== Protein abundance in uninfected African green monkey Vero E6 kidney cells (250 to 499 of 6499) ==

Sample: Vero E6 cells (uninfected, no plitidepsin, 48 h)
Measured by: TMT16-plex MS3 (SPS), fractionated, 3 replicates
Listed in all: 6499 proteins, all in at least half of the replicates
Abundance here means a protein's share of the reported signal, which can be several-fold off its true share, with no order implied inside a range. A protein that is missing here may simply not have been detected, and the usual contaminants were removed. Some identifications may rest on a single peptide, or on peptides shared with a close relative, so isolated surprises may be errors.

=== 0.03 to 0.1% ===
AARS1 Alanine--tRNA ligase, cytoplasmic
ABCB1 ATP-dependent translocase ABCB1
ABCE1 ATP-binding cassette sub-family E member 1
ACACA Acetyl-CoA carboxylase 1
ACAD9 Complex I assembly factor ACAD9, mitochondrial
ACIN1 Apoptotic chromatin condensation inducer in the nucleus
ACTN1 Alpha-actinin-1 from Macaca fascicularis
ACTR2 Actin-related protein 2
ADAR Double-stranded RNA-specific adenosine deaminase
ADH5 Alcohol dehydrogenase class-3
AFDN Afadin
AFG3L2 Mitochondrial inner membrane m-AAA protease component AFG3L2
AGK Acylglycerol kinase, mitochondrial
AIFM1 Apoptosis-inducing factor 1, mitochondrial
AK2 Adenylate kinase 2, mitochondrial
AK3 GTP:AMP phosphotransferase AK3, mitochondrial from Pongo abelii
ALDH2 Aldehyde dehydrogenase, mitochondrial
ANP32E Acidic leucine-rich nuclear phosphoprotein 32 family member E
AP2A2 AP-2 complex subunit alpha-2
AP3D1 AP-3 complex subunit delta-1
ARCN1 Coatomer subunit delta
ARHGDIA Rho GDP-dissociation inhibitor 1
ARPC2 Actin-related protein 2/3 complex subunit 2
ATP1A1 Sodium/potassium-transporting ATPase subunit alpha-1 from Pongo abelii
ATP5F1C ATP synthase F(1) complex subunit gamma, mitochondrial from Macaca fascicularis
ATP5MC3/ATP5MC2 ATP synthase F(0) complex subunit C3, mitochondrial
ATP5MG ATP synthase F(0) complex subunit g, mitochondrial
ATP5PD ATP synthase peripheral stalk subunit d, mitochondrial
ATP6V1A V-type proton ATPase catalytic subunit A
BAZ1B Tyrosine-protein kinase BAZ1B
BCAP31 B-cell receptor-associated protein 31
BPNT1 3'(2'),5'-bisphosphate nucleotidase 1
CA2 Carbonic anhydrase 2
CALM2/CALM1/CALM3 Calmodulin-2
CAPG Macrophage-capping protein
CAPN2 Calpain-2 catalytic subunit from Macaca fascicularis
CAPZB F-actin-capping protein subunit beta from Pongo abelii
CAST Calpastatin
CCDC88A Girdin
CCT6 T-complex protein 1 subunit zeta
CD2AP CD2-associated protein
CDC42BPB Serine/threonine-protein kinase MRCK beta
CHD4 Chromodomain-helicase-DNA-binding protein 4
CHERP Calcium homeostasis endoplasmic reticulum protein
CISD1 CDGSH iron-sulfur domain-containing protein 1
CKAP5 Cytoskeleton-associated protein 5
CKB Creatine kinase B-type
CLIC1 Chloride intracellular channel protein 1
CLINT1 Clathrin interactor 1
CNOT1 CCR4-NOT transcription complex subunit 1
CNP 2',3'-cyclic-nucleotide 3'-phosphodiesterase
COLGALT1 Procollagen galactosyltransferase 1
COPB1 Coatomer subunit beta
COPG1 Coatomer subunit gamma-1
CTH Cystathionine gamma-lyase from Macaca fascicularis
CTNNB1 Catenin beta-1
CTNND1 Catenin delta-1
CTSD Cathepsin D
DCTN1 Dynactin subunit 1
DDX1 ATP-dependent RNA helicase DDX1 from Macaca fascicularis
DDX21 Nucleolar RNA helicase 2
DDX23 Probable ATP-dependent RNA helicase DDX23
DECR1 2,4-dienoyl-CoA reductase [(3E)-enoyl-CoA-producing], mitochondrial
DIAPH1 Protein diaphanous homolog 1
DLST Dihydrolipoyllysine-residue succinyltransferase component of 2-oxoglutarate dehydrogenase complex, mitochondrial
DNAJC8 DnaJ homolog subfamily C member 8
DNM1L Dynamin-1-like protein
DPYSL3 Dihydropyrimidinase-related protein 3
DSTN Destrin
ECHS1 Enoyl-CoA hydratase, mitochondrial
EEA1 Early endosome antigen 1
EEF1B2 Elongation factor 1-beta
EEF1D Elongation factor 1-delta from Macaca fascicularis
EFHD2 EF-hand domain-containing protein D2
EFL1 Elongation factor-like GTPase 1
EIF3B Eukaryotic translation initiation factor 3 subunit B
EIF3C Eukaryotic translation initiation factor 3 subunit C
EIF3I Eukaryotic translation initiation factor 3 subunit I
EIF3L Eukaryotic translation initiation factor 3 subunit L
EIF4A3 Eukaryotic initiation factor 4A-III
EIF4B Eukaryotic translation initiation factor 4B
EIF4G1 Eukaryotic translation initiation factor 4 gamma 1
EIF4G2 Eukaryotic translation initiation factor 4 gamma 2
EML4 Echinoderm microtubule-associated protein-like 4
EPB41L2 Band 4.1-like protein 2
ERC1 ELKS/Rab6-interacting/CAST family member 1
ERP29 Endoplasmic reticulum resident protein 29
ERP44 Endoplasmic reticulum resident protein 44
FAM120A Constitutive coactivator of PPAR-gamma-like protein 1
FASN Fatty acid synthase
FKBP3 Peptidyl-prolyl cis-trans isomerase FKBP3
FKBP4 Peptidyl-prolyl cis-trans isomerase FKBP4
GARS1 Glycine--tRNA ligase from Pongo abelii
GFAP Glial fibrillary acidic protein
GMPS GMP synthase [glutamine-hydrolyzing]
GNB2L1 Small ribosomal subunit protein RACK1
GOLGA4 Golgin subfamily A member 4
GOLGB1 Golgin subfamily B member 1
GSN Gelsolin
H1-10 Histone H1.10
HCFC1 Host cell factor 1
HDGF Hepatoma-derived growth factor
HINT1 Adenosine 5'-monophosphoramidase HINT1
HNRNPDL Heterogeneous nuclear ribonucleoprotein D-like
HNRNPH3 Heterogeneous nuclear ribonucleoprotein H3
HNRNPR Heterogeneous nuclear ribonucleoprotein R
HNRNPUL1 Heterogeneous nuclear ribonucleoprotein U-like protein 1
HPRT1 Hypoxanthine-guanine phosphoribosyltransferase
HSPG2 Basement membrane-specific heparan sulfate proteoglycan core protein
HSPH1 Heat shock protein 105 kDa
HUWE1 E3 ubiquitin-protein ligase HUWE1
HYOU1 Hypoxia up-regulated protein 1
IARS1 Isoleucine--tRNA ligase, cytoplasmic
IGF2BP2 Insulin-like growth factor 2 mRNA-binding protein 2
IGF2BP3 Insulin-like growth factor 2 mRNA-binding protein 3
ILF2 Interleukin enhancer-binding factor 2
IMPDH2 Inosine-5'-monophosphate dehydrogenase 2
IPO5 Importin-5
ITGB1 Integrin beta-1
IVD Isovaleryl-CoA dehydrogenase, mitochondrial from Pongo abelii
KARS1 Lysine--tRNA ligase
KHDRBS1 KH domain-containing, RNA-binding, signal transduction-associated protein 1
KIF5B Kinesin-1 heavy chain
KPNB1 Importin subunit beta-1
LAMB1 Laminin subunit beta-1
LAP3 Cytosol aminopeptidase
LDHB L-lactate dehydrogenase B chain from Pan troglodytes
LMNB2 Lamin-B2
LTA4H Leukotriene A-4 hydrolase
MANF Mesencephalic astrocyte-derived neurotrophic factor
MAPRE1 Microtubule-associated protein RP/EB family member 1
MAT2A S-adenosylmethionine synthase isoform type-2
MCM2 DNA replication licensing factor MCM2
MCM4 DNA replication licensing factor MCM4
MCM5 DNA replication licensing factor MCM5
MSH6 DNA mismatch repair protein Msh6
MTDH Protein LYRIC
MTREX Exosome RNA helicase MTR4
MYO1C Unconventional myosin-Ic
MYO1E Unconventional myosin-Ie
NAP1L1 Nucleosome assembly protein 1-like 1
NCKAP1 Nck-associated protein 1
NF1 Neurofibromin
NHERF1 Na(+)/H(+) exchange regulatory cofactor NHE-RF1 from Macaca fascicularis
NMT1 Glycylpeptide N-tetradecanoyltransferase 1
NNT NAD(P) transhydrogenase, mitochondrial
NUP205 Nuclear pore complex protein Nup205
NUP98 Nuclear pore complex protein Nup98-Nup96
PARK7 Parkinson disease protein 7 homolog from Chlorocebus sabaeus
PCBP1 Poly(rC)-binding protein 1
PDHA1 Pyruvate dehydrogenase E1 component subunit alpha, somatic form, mitochondrial
PDHB Pyruvate dehydrogenase E1 component subunit beta, mitochondrial
PDIA6 Protein disulfide-isomerase A6
PDS5A Sister chromatid cohesion protein PDS5 homolog A
PDS5B Sister chromatid cohesion protein PDS5 homolog B
PGM1 Phosphoglucomutase-1 from Macaca fascicularis
PLS3 Plastin-3
PNPT1 Polyribonucleotide nucleotidyltransferase 1, mitochondrial from Pongo abelii
POGLUT2 Protein O-glucosyltransferase 2
POLR2A DNA-directed RNA polymerase II subunit RPB1
PPP1R12A Protein phosphatase 1 regulatory subunit 12A
PPP2R1A Serine/threonine-protein phosphatase 2A 65 kDa regulatory subunit A alpha isoform
PRDX3 Thioredoxin-dependent peroxide reductase, mitochondrial from Pongo abelii
PREP Prolyl endopeptidase
PRMT1 Protein arginine N-methyltransferase 1
PRPF3 U4/U6 small nuclear ribonucleoprotein Prp3
PRRC2C Protein PRRC2C
PSMA2 Proteasome subunit alpha type-2
PSMA3 Proteasome subunit alpha type-3
PSMB2 Proteasome subunit beta type-2
PSMB5 Proteasome subunit beta type-5
PSMC2 26S proteasome regulatory subunit 7
PSMC3 26S proteasome regulatory subunit 6A
PSMC4 26S proteasome regulatory subunit 6B
PSMC5 26S proteasome regulatory subunit 8
PSMC6 26S proteasome regulatory subunit 10B
PSMD13 26S proteasome non-ATPase regulatory subunit 13
QARS1 Glutamine--tRNA ligase
RAB14 Ras-related protein Rab-14
RAD23B UV excision repair protein RAD23 homolog B
RAD50 DNA repair protein RAD50
RBM14 RNA-binding protein 14
RBM17 Splicing factor 45
RCC2 Protein RCC2
RCN1 Reticulocalbin-1
RNPEP Aminopeptidase B
RPL10 Large ribosomal subunit protein uL16
RPL21 Large ribosomal subunit protein eL21
RPL29 Large ribosomal subunit protein eL29 from Macaca fascicularis
RPL31 Large ribosomal subunit protein eL31
RPL32 Large ribosomal subunit protein eL32
RPL36A Large ribosomal subunit protein eL42
RPL6 Large ribosomal subunit protein eL6
RPL7 Large ribosomal subunit protein uL30 from Macaca fascicularis
RPLP0 Large ribosomal subunit protein uL10
RPS13 Small ribosomal subunit protein uS15
RPS15A Small ribosomal subunit protein uS8
RPS18 Small ribosomal subunit protein uS13
RPS23 Small ribosomal subunit protein uS12
RPS5 Small ribosomal subunit protein uS7
RPS7 Small ribosomal subunit protein eS7
RPS9 Small ribosomal subunit protein uS4
RRM1 Ribonucleoside-diphosphate reductase large subunit
RTCB RNA-splicing ligase RtcB homolog from Macaca fascicularis
RTRAF RNA transcription, translation and transport factor protein
RUVBL1 RuvB-like 1
RUVBL2 RuvB-like 2
S100A4 Protein S100-A4
SAE1 SUMO-activating enzyme subunit 1
SCIN Scinderin
SCP2 Sterol carrier protein 2
SERBP1 SERPINE1 mRNA-binding protein 1
SF3A1 Splicing factor 3A subunit 1
SLC25A3 Solute carrier family 25 member 3
SLC25A5 ADP/ATP translocase 2
SMARCA5 SWI/SNF-related matrix-associated actin-dependent regulator of chromatin subfamily A member 5
SMARCC2 SWI/SNF complex subunit SMARCC2
SMC4 Structural maintenance of chromosomes protein 4
SMCHD1 Structural maintenance of chromosomes flexible hinge domain-containing protein 1
SNRPD2 Small nuclear ribonucleoprotein Sm D2
SNRPG/SNRPGP15 Small nuclear ribonucleoprotein G
SPATS2L SPATS2-like protein
SRSF1 Serine/arginine-rich splicing factor 1
SSB Lupus La protein
ST13 Hsc70-interacting protein
STT3A Dolichyl-diphosphooligosaccharide--protein glycosyltransferase subunit STT3A
SUMO1 Small ubiquitin-related modifier 1
SYNCRIP Heterogeneous nuclear ribonucleoprotein Q
TARS1 Threonine--tRNA ligase 1, cytoplasmic
TES Testin from Chlorocebus sabaeus
THRAP3 Thyroid hormone receptor-associated protein 3
TJP1 Tight junction protein 1
TP53BP1 TP53-binding protein 1
TPP2 Tripeptidyl-peptidase 2
TRAP1 Heat shock protein 75 kDa, mitochondrial
TXNDC5 Thioredoxin domain-containing protein 5
U2SURP U2 snRNP-associated SURP motif-containing protein
UACA Uveal autoantigen with coiled-coil domains and ankyrin repeats
UGP2 UTP--glucose-1-phosphate uridylyltransferase
UPF1 Regulator of nonsense transcripts 1
USP7 Ubiquitin carboxyl-terminal hydrolase 7
USP9X Ubiquitin carboxyl-terminal hydrolase 9X
UTRN Utrophin
VCAN Versican core protein
VDAC2 Non-selective voltage-gated ion channel VDAC2
VPS13C Intermembrane lipid transfer protein VPS13C
VWA8 von Willebrand factor A domain-containing protein 8
XRN2 5'-3' exoribonuclease 2
YLPM1 YLP motif-containing protein 1
YWHAQ 14-3-3 protein theta